Semliki Forest virus infection versus mock infection in human THP-1 monocytic cells (1 to 188 of 1128)

THP-1 human monocytic leukaemia cells were infected with Semliki Forest virus (MOI 1) or mock-infected, and whole-cell proteomes were compared after 24 h. Semliki Forest virus is an alphavirus that replicates in the cytoplasm and suppresses host transcription and translation. It was also found to cause alternative polyadenylation of host mRNAs.

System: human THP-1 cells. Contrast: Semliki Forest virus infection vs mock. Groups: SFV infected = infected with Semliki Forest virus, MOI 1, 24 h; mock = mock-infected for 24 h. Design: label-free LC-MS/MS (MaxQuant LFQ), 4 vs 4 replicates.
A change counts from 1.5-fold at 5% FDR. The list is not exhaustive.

Of 4897 proteins compared, 553 were higher and 575 lower in “SFV infected” than in “mock”.

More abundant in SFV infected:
P03315 (Structural polyprotein) from Semliki forest virus: 1400-fold, 4/4 agree, q=2e-07; P08411 (Polyprotein P1234) from Semliki forest virus: 300-fold, 4/4 agree, q=3e-06; MX2 (Interferon-induced GTP-binding protein Mx2): 23-fold, 4/4 agree, q=2e-07; OAS2 (2'-5'-oligoadenylate synthase 2): 22-fold, 4/4 agree, q=6e-05; OAS3 (2'-5'-oligoadenylate synthase 3): 18-fold, 4/4 agree, q=5e-06; IFIT3 (Interferon-induced protein with tetratricopeptide repeats 3): 15-fold, 4/4 agree, q=0.0002; KIAA1217 (Sickle tail protein homolog): 12-fold, 4/4 agree, q=0.0003; SP110 (Sp110 nuclear body protein): 11-fold, 4/4 agree, q=1e-05; MRPL30 (Large ribosomal subunit protein uL30m): 9.9-fold, 4/4 agree, q=0.002; COX7C (Cytochrome c oxidase subunit 7C, mitochondrial): 7.4-fold, 4/4 agree, q=6e-06; HELZ2 (3'-5' exoribonuclease HELZ2): 7-fold, 4/4 agree, q=2e-05; SRSF4 (Serine/arginine-rich splicing factor 4): 6.8-fold, 4/4 agree, q=5e-06; APOL2 (Apolipoprotein L2): 6.8-fold, 4/4 agree, q=3e-06; RHOC (Rho-related GTP-binding protein RhoC): 6.3-fold, 4/4 agree, q=0.0006; HMGN4 (High mobility group nucleosome-binding domain-containing protein 4): 6-fold, 4/4 agree, q=0.0002; ISG15 (Ubiquitin-like protein ISG15): 6-fold, 4/4 agree, q=2e-08; RPL37 (Large ribosomal subunit protein eL37): 5.7-fold, 4/4 agree, q=6e-05; RIGI (Antiviral innate immune response receptor RIG-I): 4.9-fold, 4/4 agree, q=2e-05; GPSM1 (G-protein-signaling modulator 1): 4.7-fold, 4/4 agree, q=0.0005; DPH5 (Diphthine methyl ester synthase): 4.6-fold, 4/4 agree, q=0.0009; CISD3 (CDGSH iron-sulfur domain-containing protein 3, mitochondrial): 4.5-fold, 4/4 agree, q=0.0002; LAMC1 (Laminin subunit gamma-1): 4.4-fold, 3/3 agree, q=0.003.
TAP1 (Antigen peptide transporter 1): 4.4-fold, 4/4 agree, q=5e-05; THBS1 (Thrombospondin-1): 4.3-fold, 4/4 agree, q=7e-06; ATP5IF1 (ATPase inhibitor, mitochondrial): 4.2-fold, 4/4 agree, q=5e-07; GOLGA6L9/GOLGA6L10/GOLGA6L4/… (Golgin subfamily A member 6-like protein 9): 4-fold, 4/4 agree, q=9e-05; SLC43A3 (Equilibrative nucleobase transporter 1): 3.7-fold, 4/4 agree, q=0.0001; HMGN2 (Non-histone chromosomal protein HMG-17): 3.7-fold, 4/4 agree, q=5e-06; ZNF256/ZNF211/ZNF547/… (Zinc finger protein 256): 3.6-fold, 4/4 agree, q=0.0002; MYDGF (Myeloid-derived growth factor): 3.6-fold, 4/4 agree, q=5e-07; STX3 (Syntaxin-3): 3.6-fold, 2/2 agree, q=0.02; RCN3 (Reticulocalbin-3): 3.6-fold, 4/4 agree, q=0.0003; DHRS7 (Dehydrogenase/reductase SDR family member 7): 3.6-fold, 4/4 agree, q=0.0002; MT-CO3 (Cytochrome c oxidase subunit 3): 3.6-fold, 4/4 agree, q=0.0002; H2AC20/H2AC18 (Histone H2A type 2-C): 3.5-fold, 4/4 agree, q=0.001; IFI16 (Gamma-interferon-inducible protein 16): 3.5-fold, 4/4 agree, q=9e-07; RDH14 (Retinol dehydrogenase 14): 3.5-fold, 4/4 agree, q=0.0005; ENDOD1 (Endonuclease domain-containing 1 protein): 3.4-fold, 4/4 agree, q=0.0003; VPS37A (Vacuolar protein sorting-associated protein 37A): 3.4-fold, 4/4 agree, q=6e-05; VEZF1 (Vascular endothelial zinc finger 1): 3.3-fold, 4/4 agree, q=0.0001; C18orf21 (UPF0711 protein C18orf21): 3.3-fold, 3/3 agree, q=0.002; MRPS28 (Small ribosomal subunit protein bS1m): 3.3-fold, 4/4 agree, q=0.0003; ICAM3 (Intercellular adhesion molecule 3): 3.2-fold, 4/4 agree, q=0.001; MTCH1 (Mitochondrial carrier homolog 1): 3.2-fold, 4/4 agree, q=0.0005.
MPC1 (Mitochondrial pyruvate carrier 1): 3.1-fold, 3/3 agree, q=0.001; EOGT (EGF domain-specific O-linked N-acetylglucosamine transferase): 3.1-fold, 4/4 agree, q=0.0001; NDUFB6 (NADH dehydrogenase [ubiquinone] 1 beta subcomplex subunit 6): 3.1-fold, 4/4 agree, q=6e-06; SMARCAD1 (SWI/SNF-related matrix-associated actin-dependent regulator of chromatin subfamily A containing DEAD/H box 1): 3.1-fold, 4/4 agree, q=3e-05; DDRGK1 (DDRGK domain-containing protein 1): 3-fold, 4/4 agree, q=0.02; SPCS3 (Signal peptidase complex subunit 3): 3-fold, 4/4 agree, q=1e-05; FN1 (Fibronectin): 3-fold, 4/4 agree, q=0.0006; RAD18 (E3 ubiquitin-protein ligase RAD18): 3-fold, 2/2 agree, q=0.008; COX6C (Cytochrome c oxidase subunit 6C): 2.9-fold, 4/4 agree, q=9e-07; ERGIC3 (Endoplasmic reticulum-Golgi intermediate compartment protein 3): 2.9-fold, 4/4 agree, q=3e-05; RPL35A (Large ribosomal subunit protein eL33): 2.8-fold, 4/4 agree, q=1e-05; XAF1 (XIAP-associated factor 1): 2.8-fold, 4/4 agree, q=0.0002; NME6 (Nucleoside diphosphate kinase 6): 2.8-fold, 3/3 agree, q=0.008; RPL34 (Large ribosomal subunit protein eL34): 2.7-fold, 4/4 agree, q=0.0001; TTC9C (Tetratricopeptide repeat protein 9C): 2.7-fold, 4/4 agree, q=0.008; UBE2L6 (Ubiquitin/ISG15-conjugating enzyme E2 L6): 2.7-fold, 4/4 agree, q=0.0005; MRPL48 (Large ribosomal subunit protein mL48): 2.7-fold, 4/4 agree, q=2e-05; GPAT4 (Glycerol-3-phosphate acyltransferase 4): 2.7-fold, 4/4 agree, q=0.0004; MGST3 (Glutathione S-transferase 3, mitochondrial): 2.7-fold, 4/4 agree, q=1e-05; RAP2B/RAP2A (Ras-related protein Rap-2b): 2.7-fold, 4/4 agree, q=0.006; KCNV2 (Potassium voltage-gated channel subfamily V member 2): 2.7-fold, 4/4 agree, q=0.004; PPP2CB (Serine/threonine-protein phosphatase 2A catalytic subunit beta isoform): 2.7-fold, 4/4 agree, q=0.01.
SLC25A3 (Solute carrier family 25 member 3): 2.7-fold, 4/4 agree, q=1e-05.

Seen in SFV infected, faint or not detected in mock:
IFIT1 (Antiviral innate immune response effector IFIT1): 4/4 replicates; VAT1L (Synaptic vesicle membrane protein VAT-1 homolog-like): 4/4 replicates; IFIT2 (Interferon-induced protein with tetratricopeptide repeats 2): 4/4 replicates; BCKDK (Branched-chain alpha-ketoacid dehydrogenase kinase): 4/4 replicates; MX1 (Interferon-induced GTP-binding protein Mx1): 4/4 replicates; EMILIN2 (EMILIN-2): 4/4 replicates; OASL (2'-5'-oligoadenylate synthase-like protein): 4/4 replicates; FBXO7 (F-box only protein 7): 4/4 replicates; BARD1 (BRCA1-associated RING domain protein 1): 4/4 replicates; THBS4 (Thrombospondin-4): 4/4 replicates; IFIH1 (Interferon-induced helicase C domain-containing protein 1): 4/4 replicates; OAS1 (2'-5'-oligoadenylate synthase 1): 4/4 replicates; PSMG3 (Proteasome assembly chaperone 3): 4/4 replicates; TRIM22 (E3 ubiquitin-protein ligase TRIM22): 4/4 replicates; PRXL2A (Peroxiredoxin-like 2A): 4/4 replicates; FNDC3B (Fibronectin type III domain-containing protein 3B): 4/4 replicates; ELP5 (Elongator complex protein 5): 4/4 replicates; DDX60 (Probable ATP-dependent RNA helicase DDX60): 4/4 replicates; SLC7A11 (Cystine/glutamate transporter): 4/4 replicates; FMOD (Fibromodulin): 4/4 replicates; CCNH (Cyclin-H): 4/4 replicates; NOL12 (Nucleolar protein 12): 4/4 replicates; TLE5 (TLE family member 5): 4/4 replicates; MICALL2 (MICAL-like protein 2): 4/4 replicates; SMN1 (Survival motor neuron protein): 4/4 replicates.
MMS22L (Protein MMS22-like): 4/4 replicates; HERC5 (E3 ISG15--protein ligase HERC5): 4/4 replicates; FUT4 (Alpha-(1,3)-fucosyltransferase 4): 4/4 replicates; SMC6 (Structural maintenance of chromosomes protein 6): 4/4 replicates; PDF (Peptide deformylase, mitochondrial): 4/4 replicates; MTG1 (Mitochondrial ribosome-associated GTPase 1): 4/4 replicates; PIAS1 (E3 SUMO-protein ligase PIAS1): 4/4 replicates; STK11IP (Serine/threonine-protein kinase 11-interacting protein): 4/4 replicates; MAP3K7 (Mitogen-activated protein kinase kinase kinase 7): 4/4 replicates; ZNHIT2 (Zinc finger HIT domain-containing protein 2): 4/4 replicates; WDR7 (WD repeat-containing protein 7): 4/4 replicates; TRIM27 (Zinc finger protein RFP): 4/4 replicates; ATP13A3 (Polyamine-transporting ATPase 13A3): 4/4 replicates; USE1 (Vesicle transport protein USE1): 4/4 replicates.

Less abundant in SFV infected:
TRIAP1 (TP53-regulated inhibitor of apoptosis 1): 18-fold, 2/2 agree, q=1e-06; CCDC158 (Coiled-coil domain-containing protein 158): 14-fold, 4/4 agree, q=2e-07; HYCC1/HYCC2 (Hyccin): 13-fold, 4/4 agree, q=0.0001; NFATC3 (Nuclear factor of activated T-cells, cytoplasmic 3): 11-fold, 3/3 agree, q=2e-05; TPX2 (Targeting protein for Xklp2): 9.6-fold, 4/4 agree, q=3e-06; PDCD4 (Programmed cell death protein 4): 7.8-fold, 4/4 agree, q=4e-07; SCD (Stearoyl-CoA desaturase): 7.6-fold, 4/4 agree, q=2e-06; CASP2 (Caspase-2): 6.6-fold, 4/4 agree, q=6e-06; SYNE1 (Nesprin-1): 6.2-fold, 4/4 agree, q=5e-05; POTEKP (Putative beta-actin-like protein 3): 6.1-fold, 2/2 agree, q=0.002; HSPA2 (Heat shock-related 70 kDa protein 2): 6-fold, 4/4 agree, q=9e-07; INIP (SOSS complex subunit C): 5.9-fold, 3/3 agree, q=0.0001; NUF2 (Kinetochore protein Nuf2): 5.8-fold, 4/4 agree, q=0.0002; NCBP3 (Nuclear cap-binding protein subunit 3): 5.7-fold, 4/4 agree, q=0.0002; GPN1 (GPN-loop GTPase 1): 5.7-fold, 4/4 agree, q=5e-06; Q6ZSR9 (Uncharacterized protein FLJ45252): 5.3-fold, 3/3 agree, q=0.0002; RTF2 (Replication termination factor 2): 5.3-fold, 4/4 agree, q=0.0003; SRGN (Serglycin): 5.2-fold, 4/4 agree, q=3e-06; DLGAP5 (Disks large-associated protein 5): 5.1-fold, 4/4 agree, q=2e-05; BRD9 (Bromodomain-containing protein 9): 5-fold, 4/4 agree, q=9e-06; DERPC (Decreased expression in renal and prostate cancer protein): 4.8-fold, 4/4 agree, q=0.0003; SGK3 (Serine/threonine-protein kinase Sgk3): 4.6-fold, 2/2 agree, q=0.02; PLD3 (5'-3' exonuclease PLD3): 4.4-fold, 4/4 agree, q=3e-06; TIPIN (TIMELESS-interacting protein): 4.3-fold, 3/3 agree, q=8e-05; LSG1 (Large subunit GTPase 1 homolog): 4.3-fold, 4/4 agree, q=0.0001.
PAG1 (Phosphoprotein associated with glycosphingolipid-enriched microdomains 1): 4.2-fold, 4/4 agree, q=0.0002; EIF4H (Eukaryotic translation initiation factor 4H): 4.2-fold, 4/4 agree, q=2e-07; ZNFX1 (NFX1-type zinc finger-containing protein 1): 4.2-fold, 4/4 agree, q=0.005; SBNO1 (Protein strawberry notch homolog 1): 4-fold, 3/3 agree, q=0.0009; CALCOCO2 (Calcium-binding and coiled-coil domain-containing protein 2): 4-fold, 4/4 agree, q=7e-05; CD33 (Myeloid cell surface antigen CD33): 4-fold, 4/4 agree, q=6e-06; DHX8 (ATP-dependent RNA helicase DHX8): 3.9-fold, 4/4 agree, q=3e-05; MYH14 (Myosin-14): 3.9-fold, 4/4 agree, q=7e-05; SMG8 (Nonsense-mediated mRNA decay factor SMG8): 3.9-fold, 4/4 agree, q=9e-05; SPN (Leukosialin): 3.9-fold, 4/4 agree, q=2e-06; CLEC11A (C-type lectin domain family 11 member A): 3.8-fold, 4/4 agree, q=1e-05; UBQLN2 (Ubiquilin-2): 3.8-fold, 4/4 agree, q=7e-06; MIX23 (Protein MIX23): 3.8-fold, 4/4 agree, q=0.0005; LIMD1 (LIM domain-containing protein 1): 3.7-fold, 4/4 agree, q=0.009; KIF20A (Kinesin-like protein KIF20A): 3.7-fold, 4/4 agree, q=0.0005; ICMT (Protein-S-isoprenylcysteine O-methyltransferase): 3.7-fold, 3/3 agree, q=0.0003; GPKOW (G-patch domain and KOW motifs-containing protein): 3.7-fold, 4/4 agree, q=0.0001; PQBP1 (Polyglutamine-binding protein 1): 3.6-fold, 4/4 agree, q=2e-05; COA6 (Cytochrome c oxidase assembly factor 6 homolog): 3.6-fold, 4/4 agree, q=7e-06; GSE1 (Genetic suppressor element 1): 3.6-fold, 3/3 agree, q=6e-05; ELF2 (ETS-related transcription factor Elf-2): 3.5-fold, 4/4 agree, q=0.002; C2orf49 (Ashwin): 3.5-fold, 3/3 agree, q=0.002; MTCL1 (Microtubule cross-linking factor 1): 3.5-fold, 4/4 agree, q=0.005; JPT1 (Jupiter microtubule associated homolog 1): 3.4-fold, 4/4 agree, q=4e-07; HELZ (Probable helicase with zinc finger domain): 3.4-fold, 4/4 agree, q=0.01.
PTPRF (Receptor-type tyrosine-protein phosphatase F): 3.4-fold, 4/4 agree, q=5e-07; INCENP (Inner centromere protein): 3.4-fold, 4/4 agree, q=9e-05; ANLN (Anillin): 3.3-fold, 4/4 agree, q=0.0002; RAD23B (UV excision repair protein RAD23 homolog B): 3.3-fold, 4/4 agree, q=5e-06; SUPT4H1 (Transcription elongation factor SPT4): 3.2-fold, 4/4 agree, q=0.0001; CHURC1 (Protein Churchill): 3.2-fold, 3/3 agree, q=0.0002; CST3 (Cystatin-C): 3.2-fold, 4/4 agree, q=4e-05; PPT1 (Palmitoyl-protein thioesterase 1): 3.1-fold, 4/4 agree, q=7e-05; POLDIP3 (Polymerase delta-interacting protein 3): 3.1-fold, 4/4 agree, q=4e-06; VPS8 (Vacuolar protein sorting-associated protein 8 homolog): 3.1-fold, 3/3 agree, q=0.0002; DCAF13 (DDB1- and CUL4-associated factor 13): 3.1-fold, 4/4 agree, q=5e-05; NCOR2 (Nuclear receptor corepressor 2): 3.1-fold, 4/4 agree, q=0.003; SERF2 (Small EDRK-rich factor 2): 3.1-fold, 4/4 agree, q=0.0002; PPP1R12A (Protein phosphatase 1 regulatory subunit 12A): 3-fold, 4/4 agree, q=0.005; ZNF217 (Zinc finger protein 217): 3-fold, 4/4 agree, q=0.003; PIH1D1 (PIH1 domain-containing protein 1): 3-fold, 4/4 agree, q=7e-05; CHTOP (Chromatin target of PRMT1 protein): 3-fold, 4/4 agree, q=6e-05.

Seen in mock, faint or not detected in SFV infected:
SZT2 (KICSTOR complex protein SZT2): 4/4 replicates; CHCHD5 (Coiled-coil-helix-coiled-coil-helix domain-containing protein 5): 4/4 replicates; CITED4 (Cbp/p300-interacting transactivator 4): 4/4 replicates; TOM1 (Target of Myb1 membrane trafficking protein): 4/4 replicates; RNF181 (E3 ubiquitin-protein ligase RNF181): 4/4 replicates; C11orf98 (Uncharacterized protein C11orf98): 4/4 replicates; ELANE (Neutrophil elastase): 4/4 replicates; CFD (Complement factor D): 4/4 replicates; ILRUN (Protein ILRUN): 4/4 replicates; CDK7 (Cyclin-dependent kinase 7): 4/4 replicates; ZNF346 (Zinc finger protein 346): 4/4 replicates; CARD8 (Caspase recruitment domain-containing protein 8): 4/4 replicates; ZNF593 (Zinc finger protein 593): 4/4 replicates; POC5 (Centrosomal protein POC5): 4/4 replicates; SAPCD2 (Suppressor APC domain-containing protein 2): 4/4 replicates.

The viral structural and nonstructural polyproteins are the largest increases, followed by interferon-stimulated proteins such as MX1, MX2, OAS1 to OAS3, IFIT1 to IFIT3, ISG15, IFIH1 and RIG-I. Many short-lived or proliferation-linked proteins decline, including TRIAP1, PDCD4, TPX2, NUF2 and MKI67. Because viral host shutoff depletes newly made proteins, stable abundant classes such as histones and mitochondrial proteins appear higher overall, and some increases may reflect this relative enrichment rather than induction.